# Claspin (CLSPN) in Homo sapiens [Q9HAW4] (entries 1 to 199 of 398)

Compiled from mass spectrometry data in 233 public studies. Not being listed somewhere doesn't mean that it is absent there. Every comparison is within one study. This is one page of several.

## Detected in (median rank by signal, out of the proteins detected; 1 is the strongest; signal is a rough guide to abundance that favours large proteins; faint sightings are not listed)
* LM2 cells	#900 of 7400 (1 study)
* NT2-D1 cells	#1500 of 4800 (1 study)
* NALM-6 cells	#2000 of 8100 (1 study)
* KBM-7 cells	#2000 of 7500 (1 study)
* skeletal muscle	#1700 of 5100 (1 study)
* OCI-Ly1 cells	#2200 of 7900 (1 study)
* 1321N1 cells	#2900 of 11000 (1 study)
* RC-K8 cells	#2500 of 7800 (1 study)
* U937 cells	#2300 of 6400 (3 studies, 2000 to 3900)
* K029A cells	#2300 of 6600 (1 study)
* T-ALL cells	#2400 of 7500 (1 study)
* PANC-1 cells	#2600 of 7800 (3 studies, 2500 to 5300)
* Hs 578T cells	#2300 of 5500 (1 study)
* 1BR3-hTERT cells	#2700 of 7400 (1 study)
* MDA-MB-468 cells	#3500 of 11000 (1 study)
* K562 cells	#2600 of 6000 (10 studies, middle half 2300 to 3600)
* A549 cells (Homo sapiens with Influenza B virus)	#2500 of 5300 (1 study)
* SCaBER cells	#2500 of 5400 (1 study)
* HFFF2 cells (Homo sapiens with Human betaherpesvirus 5)	#2900 of 6800 (1 study)
* HaCaT cells (Homo sapiens with Human alphaherpesvirus 1)	#2700 of 5800 (1 study)
* JJN-3 cells	#3300 of 8400 (1 study)
* MD55A3 cells	#3100 of 7700 (1 study)
* HFFF-TERT fibroblasts (Homo sapiens with human cytomegalovirus)	#3100 of 7300 (1 study)
* SK-MEL-28 cells	#3800 of 11000 (1 study)
* MDA-MB-231 cells	#2900 of 6000 (8 studies, middle half 2400 to 4000)
* HaCaT cells	#3100 of 7100 (2 studies, 2100 to 4200)
* HEL cells	#2800 of 5500 (1 study)
* cancer cell lines	#3200 of 6900 (2 studies, 2500 to 3800)
* renal proximal tubular epithelial cells (Homo sapiens with BK polyomavirus)	#3300 of 7500 (1 study)
* 293T cells (Homo sapiens with Severe acute respiratory syndrome coronavirus 2)	#3400 of 7600 (1 study)
* 293T cells	#3400 of 7600 (1 study)
* SEM cells	#3500 of 8100 (1 study)
* embryoid bodies	#3900 of 9500 (1 study)
* Huh7 cells (Homo sapiens with Severe acute respiratory syndrome coronavirus 2)	#3500 of 7600 (1 study)
* MOLT-4 cells	#3000 of 5600 (2 studies, 2700 to 3300)
* Huh7 cells	#3900 of 9200 (2 studies, 3500 to 4300)
* SNU-C5 cells (Homo sapiens with Escherichia coli)	#3900 of 9100 (1 study)
* HUVEC-CS cells	#3200 of 5900 (1 study)
* SNU-C5 cells	#3700 of 8000 (1 study)
* giant cell tumor of bone cells	#3600 of 7000 (1 study)
* HEK293 Flp-In cells	#3900 of 8400 (1 study)
* embryonic stem cells	#4100 of 9000 (3 studies, 3800 to 4800)
* U2OS cells	#3700 of 7600 (7 studies, 3100 to 6700)
* HPAC cells	#3400 of 6100 (1 study)
* NCI-H929 cells	#4000 of 8500 (1 study)
* HL-60 cells	#3400 of 5900 (1 study)
* D283 Med cells	#4300 of 9600 (1 study)
* Ewing sarcoma cells	#3800 of 7300 (1 study)
* osteosarcoma cells	#3800 of 7100 (1 study)
* THP-1 cells	#3500 of 6000 (4 studies, 3000 to 4200)
* NCI-H660 cells	#4400 of 9500 (1 study)
* HAP1 cells	#3800 of 7100 (9 studies, middle half 3300 to 4200)
* HEK293 cells	#3900 of 7500 (19 studies, middle half 3700 to 4600)
* RKO cells	#3900 of 7100 (4 studies, 3500 to 4900)
* MEL202 R625G-DEG cells	#4100 of 7900 (1 study)
* HT-1080 cells	#4200 of 8200 (3 studies, 2600 to 5000)
* MM.1S cells	#4100 of 7600 (2 studies, 4000 to 4200)
* HCT116 cells	#4200 of 8100 (8 studies, middle half 3800 to 4700)
* HEK293T cells	#4100 of 7500 (12 studies, middle half 2300 to 4900)
* urothelial cells (Homo sapiens with BK polyomavirus)	#4100 of 7500 (1 study)
* Flp-In T-REx 293 cells	#4300 of 8300 (1 study)
* lymphoma cell lines	#4600 of 9100 (1 study)
* fibroblasts	#4200 of 7500 (2 studies, 4000 to 4300)
* TIG-3 cells	#3900 of 6700 (1 study)
* HFFF-TERT fibroblasts (Homo sapiens with Human betaherpesvirus 5)	#4100 of 7000 (2 studies, 3900 to 4300)
* COR-L24 cells	#4500 of 8500 (1 study)
* KYSE-270 cells	#4500 of 8300 (1 study)
* fibroblasts (Homo sapiens with Murine respirovirus)	#4200 of 7300 (1 study)
* AML cells	#3700 of 5700 (1 study)
* glioblastoma cells	#4200 of 7200 (1 study)
* BLM cells	#4500 of 7700 (1 study)
* LPS141 cells	#4600 of 8200 (1 study)
* SH-SY5Y cells	#4900 of 9000 (6 studies, 3800 to 5700)
* Mast97 cells	#4800 of 8700 (1 study)
* SW480 cells	#4400 of 7400 (4 studies, 3400 to 6000)
* induced pluripotent stem cells	#4600 of 8000 (7 studies, 3000 to 5200)
* KM12L4a cells	#3900 of 5600 (1 study)
* SET-2 cells	#4000 of 5900 (1 study)
* Jurkat cells	#4600 of 7700 (5 studies, 1400 to 5900)
* MAST109 cells	#4900 of 8700 (1 study)
* U1 cells (Homo sapiens with Human immunodeficiency virus 1)	#4200 of 6400 (1 study)
* renal proximal tubular epithelial cells	#4500 of 7500 (1 study)
* A549 cells (Homo sapiens with Simian adenovirus Y25 with Severe acute respiratory syndrome coronavirus 2)	#4200 of 6400 (1 study)
* PC-3 cells	#4800 of 8300 (2 studies, 4400 to 5200)
* SW620 cells	#4500 of 7300 (2 studies, 3900 to 5200)
* foreskin fibroblasts	#5000 of 9000 (1 study)
* MCF7 cells	#4300 of 6400 (3 studies, 3000 to 5000)
* CD4+ T cells	#4700 of 7700 (2 studies, 4000 to 5300)
* LS180 cells	#5600 of 11000 (1 study)
* KM12C cells	#4500 of 6800 (1 study)
* LX-2 cells	#4700 of 7300 (2 studies, 4500 to 4900)
* KM12 cells	#4600 of 6700 (1 study)
* LNCaP cells	#5300 of 8800 (1 study)
* MIA PaCa-2 cells	#4700 of 7000 (1 study)
* OVCAR-8 cells	#4600 of 6600 (1 study)
* HepG2 cells	#5000 of 7700 (2 studies, 4500 to 5500)
* SK-MEL-2 cells	#5100 of 8000 (1 study)
* urothelial cells	#4900 of 7500 (1 study)
* T-REx-293 cells	#5400 of 8900 (1 study)
* fibroblasts (Homo sapiens with Human betaherpesvirus 5)	#4800 of 6900 (1 study)
* SU.86.86 cells	#5200 of 7900 (1 study)
* prostate cancer cells	#5700 of 9600 (1 study)
* NCI-H2030 cells	#5200 of 7900 (1 study)
* SK-MEL-147 cells	#5500 of 8000 (1 study)
* KCNR cells	#5800 of 8700 (1 study)
* Merkel cell carcinoma xenograft tumor (Homo sapiens with Mus musculus)	#6800 of 11000 (1 study)

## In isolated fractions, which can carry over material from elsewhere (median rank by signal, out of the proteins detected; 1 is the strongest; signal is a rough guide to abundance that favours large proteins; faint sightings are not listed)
* fibroblasts, nucleus (Homo sapiens with Murine respirovirus)	#1300 of 6600 (1 study)
* fibroblasts, nucleus	#1300 of 6600 (1 study)
* Huh7 cells, cytoplasm	#1600 of 5700 (1 study)
* fibroblasts, cytosol (Homo sapiens with Murine respirovirus)	#1600 of 5900 (1 study)
* fibroblasts, cytosol	#1700 of 6100 (1 study)

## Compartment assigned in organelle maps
* nucleus	NCI-H1568 cells, NCI-H1975 cells, NCI-H2009 cells, NCI-H727 cells
* nucleosol	HCC827 cells, MCF7 cells, NCI-H322 cells

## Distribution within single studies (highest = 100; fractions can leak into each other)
* bone cancer cell lines 100, haematopoietic and lymphoid cancer cell lines 91, urinary tract cancer cells 75, endometrium cancer cell lines 68, down to thyroid cancer cells 19
* SUM149PT cells 100, CAL-51 cells 89, BT-20 cells 73, HCC1143 cells 66, down to HCC1419 cells 40
* MDA-MB-468 cells 100, MDA-MB-231 cells 82, BT-549 cells 80, MDA-MB-453 cells 67, down to HCC2157 cells 30
* embryonic stem cells 100, foreskin fibroblasts 56, embryoid bodies 47
* COR-L24 cells 100, KYSE-270 cells 77, SU.86.86 cells 50, TT cells 11
* PANC-1 cells 100, HPAC cells 59, MIA PaCa-2 cells 20, SW1990 cells 16
* fractions of HEK293T cells: SEC61b-positive ER membrane vesicles 100, whole 16, microsomes 13

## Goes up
* gemcitabine (20 nM, 24 h) vs untreated — human A375 melanoma cells — 2.1× (n=3)
* EBV infection (2 days) vs uninfected — primary B cells isolated from human peripheral blood and cultured — 2.2× (n=3)
* EBV infection (4 days) vs uninfected — primary B cells isolated from human peripheral blood and cultured — 7.8× (n=3)
* EBV infection (7 days) vs uninfected — primary B cells isolated from human peripheral blood and cultured — 5.2× (n=3)
* EBV infection (14 days) vs uninfected — primary B cells isolated from human peripheral blood and cultured — 4.7× (n=3)
* EBV infection (28 days) vs uninfected — primary B cells isolated from human peripheral blood and cultured — 4.5× (n=3)
* late basophilic stage vs proerythroblast/early basophilic stage — FACS-sorted erythroid cells from in vitro differentiation of human CD34+ hematopoietic stem and progenitor cells — 1.6× (n=4)
* polychromatophilic stage vs late basophilic stage — FACS-sorted erythroid cells from in vitro differentiation of human CD34+ hematopoietic stem and progenitor cells — 1.7× (n=4)
* orthochromatic stage vs polychromatophilic stage — FACS-sorted erythroid cells from in vitro differentiation of human CD34+ hematopoietic stem and progenitor cells — 4.8× (n=4)
* BRG1 knockout after 8 months vs early time point — human HCT116 colorectal cancer cells — 1.4× (n=2)
* MG132 vs untreated, in wild type — cytosolic fraction of human HEK293 cells — 1.6× (n=3)
* MG132 vs untreated, in Tim8b knockout — cytosolic fraction of human HEK293 cells — 1.6× (n=3)
* MLN4924 (2 µM, 24 h) vs DMSO — human HEK293T cells — 2.8× (n=3)
* chronic heat stress 39 °C for 4 days vs 37 °C, wild type — human HEK293T cells — 1.5× (n=3)
* MG132 vs DMSO in complete medium — human HEK293T cells — 2.4× (n=4)
* MLN4924 vs DMSO in complete medium — human HEK293T cells — 2.8× (n=4)
* MG132 vs DMSO in cysteine-free medium — human HEK293T cells — 1.5× (n=4)
* MLN4924 vs DMSO in cysteine-free medium — human HEK293T cells — 2.7× (n=4)
* 6 h (S phase) vs 0 h after release from palbociclib arrest — human hTERT-RPE-1 cells synchronised with palbociclib — 2.9× (n=2)
* 10 h (G2) vs 0 h after release from palbociclib arrest — human hTERT-RPE-1 cells synchronised with palbociclib — 3.9× (n=2)
* 15 h (M/early G1) vs 0 h after release from palbociclib arrest — human hTERT-RPE-1 cells synchronised with palbociclib — 3× (n=2)
* 8 uM Bortezomib (4 h) vs untreated, proliferative cells — human IMR90 lung fibroblasts — 1.6× (n=4)
* 8 uM Bortezomib (4 h) vs untreated, senescent cells — human IMR90 lung fibroblasts — 1.6× (n=4)
* pitavastatin plus GGPP vs pitavastatin alone, in BRAF-inhibitor resistant cells — human K029A melanoma cells — 1.9× (n=3)
* 3 nM carfilzomib (16 h) vs DMSO — human OPM2 multiple myeloma cells — 1.8× (n=3)
* 500 nM brequinar (24 h) vs DMSO — human PaTu-8902 pancreatic cancer cells — 1.4× (n=3)
* 5 uM brequinar (24 h) vs DMSO — human PaTu-8902 pancreatic cancer cells — 2× (n=3)
* 500 nM brequinar (7 days) vs DMSO — human PaTu-8902 pancreatic cancer cells — 1.4× (n=3)
* 5 uM brequinar (7 days) vs DMSO — human PaTu-8902 pancreatic cancer cells — 1.8× (n=3)
* 5 uM brequinar (24 h) vs DMSO — human PaTu-8988T pancreatic cancer cells — 1.6× (n=3)
* tRNALeu(TAA) transfection vs no tRNA, both with 100 nM camptothecin — human TOV-112D ovarian cancer cells treated with transfection reagent — 1.7× (n=3)
* DON plus prostratin vs untreated — human U1 promonocytic cells latently infected with HIV-1 — 1.3× (n=3)
* temozolomide for 3 days vs untreated — human U251 glioblastoma cells under continuous temozolomide treatment — 1.5× (n=5)
* temozolomide for 21 days vs untreated — human U251 glioblastoma cells under continuous temozolomide treatment — 2× (n=5)

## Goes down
* 6 Gy irradiation (48 h) vs untreated, in PBRM1 knockout cells — human 1BR3-hTERT immortalized fibroblasts — 5× (n=2)
* 12 h vs 0 h in culture, untreated — human A375 melanoma cells — 1.4× (n=3)
* gemcitabine plus JNK-IN-8 vs gemcitabine alone — human A375 melanoma cells — 2.5× (n=3)
* riboflavin-deficient vs 1 µM riboflavin medium, 144 h — human A375 melanoma cells — quantified only in riboflavin 144 h (n=5)
* gefitinib (48 h) vs untreated, both with control siRNA — human A431 epidermoid carcinoma cells — 1.9× (n=3)
* gefitinib (48 h) vs untreated, both with BCL6 siRNA — human A431 epidermoid carcinoma cells — 1.6× (n=3)
* SARS-CoV-2 infection (24 h) vs uninfected — human A549-ACE2 cells — 1.3× (n=2)
* SARS-CoV-2 infection (24 h) vs mock — human Calu-3 cells — 1.5× (n=3)
* cortical organoids (IDMA medium) vs undifferentiated iPSCs — 10-week cortical organoids differentiated from human induced pluripotent stem cells vs human induced pluripotent stem cells (UCLiOO017-A-1 line) — quantified only in iPSC (n=3)
* covalent PIN1 inhibitor CL41 vs DMSO — cultured human cells — 1.3× (n=2)
* Torin vs DMSO — cultured human cells (FamC set) — 1.5× (n=4)
* Torin vs DMSO — cultured human cells (FamB set) — 1.5× (n=4)
* embryoid body differentiation vs undifferentiated stem cells — embryoid bodies differentiated from human H9 embryonic stem cells vs human H9 embryonic stem cells — 1.7× (n=3)
* embryoid body differentiation vs undifferentiated stem cells — embryoid bodies differentiated from human HS980 embryonic stem cells vs human HS980 embryonic stem cells — 2.2× (n=3)
* 5 µM FRB44 vs untreated — patient-derived GNS166 glioma stem cells cultured as adherent neural stem cell cultures — 2.7× (n=4)
* gefitinib-resistant HCC827/GR vs parental HCC827 — human HCC827 lung adenocarcinoma cells — quantified only in HCC827 parental (n=3)
* CB039 (24 h) vs DMSO — human HCT-116 colon cancer cells — 1.7× (n=4)
* BI03058451 (1 µM, 24 h) vs DMSO — human HEK293 cells — 1.9× (n=3)
* cycloheximide (100 µg/ml, 24 h) vs DMSO — human HEK293 cells — 1.9× (n=3)
* CC-885 (1 µM, 24 h) vs DMSO — human HEK293 cells — 1.8× (n=3)
* hypoxia (1% O2, 1 week) vs normoxia (21% O2) — human HEK293 wild-type cells — 1.6× (n=3)
* DMAC1 knockout vs wild type — human HEK293T cells — quantified only in wild type (n=3)
* acetaminophen vs DMSO vehicle — human HepG2 hepatoma cells — 2.1× (n=3)
* venetoclax-azacitidine resistant subline vs parental — human HL-60 acute myeloid leukemia cells — quantified only in parental (n=4)
* RSL3 vs vehicle (DMSO) — human HT-1080 fibrosarcoma cells — 1.9× (n=3)
* PHD2 and GSTP1 double knockout vs control — human HT29 colorectal cancer cells — 2.1× (n=3)
* Inflachromene (5 days) vs untreated — proliferative early-passage human IMR90 lung fibroblasts — quantified only in untreated (n=3)
* DMAG-17 (3 days) vs untreated — proliferative early-passage human IMR90 lung fibroblasts — quantified only in untreated (n=3)
* serum starvation (0.01% FBS, 1 day) vs complete medium — proliferative early-passage human IMR90 lung fibroblasts — quantified only in untreated (n=3)
* hydrogen peroxide (2 h, lysed 24 h later) vs untreated — proliferative early-passage human IMR90 lung fibroblasts — quantified only in untreated (n=3)
* replicative senescent vs proliferative cells — human IMR90 lung fibroblasts — 1.6× (n=4)
* replicative senescence vs proliferative — human IMR90 lung fibroblasts — 1.7× (n=4)
* replicative senescence vs proliferative, both treated with 8 uM Bortezomib for 4 h — human IMR90 lung fibroblasts — 1.8× (n=4)
* induced hepatocytes vs iPSCs, both control — induced hepatocytes differentiated from human iPSCs in culture vs human induced pluripotent stem cells — quantified only in iPSC control (n=5)
* Ngn2-induced neurons (18 days) vs hiPSCs — human hiPSC-derived Ngn2-induced neurons vs human hiPSCs — 10× (n=2)
* day 4 vs day 0 of neuronal differentiation — H9 human embryonic stem cells differentiating into induced neurons by NGN2 induction — 1.6× (n=2)
* day 6 vs day 0 of neuronal differentiation — H9 human embryonic stem cells differentiating into induced neurons by NGN2 induction — 1.4× (n=2)
* day 8 vs day 0 of neuronal differentiation — H9 human embryonic stem cells differentiating into induced neurons by NGN2 induction — 1.9× (n=2)
* day 10 vs day 0 of neuronal differentiation — H9 human embryonic stem cells differentiating into induced neurons by NGN2 induction — 1.9× (n=2)
* day 12 vs day 0 of neuronal differentiation — H9 human embryonic stem cells differentiating into induced neurons by NGN2 induction — 1.7× (n=2)
* day 7 of neuronal induction vs undifferentiated iPSCs — human iPSC-derived cells carrying doxycycline-inducible NGN2, cultured feeder-free — quantified only in iPSC (n=3)
* day 14 of neuronal induction vs undifferentiated iPSCs — human iPSC-derived cells carrying doxycycline-inducible NGN2, cultured feeder-free — quantified only in iPSC (n=3)
* day 60 vs day 5 of maturation, cTnC D65A mutant — human iPSC-derived cardiomyocytes — quantified only in D65A day 5 (n=3)
* day 17 of differentiation vs day 0 — human induced pluripotent stem cells differentiated into keratinocytes in culture — quantified only in Day 0 (n=5)
* day 3 of neuronal differentiation vs undifferentiated iPSCs — human KOLF2.1J iPSCs differentiated into neurons in culture — 2.3× (n=5)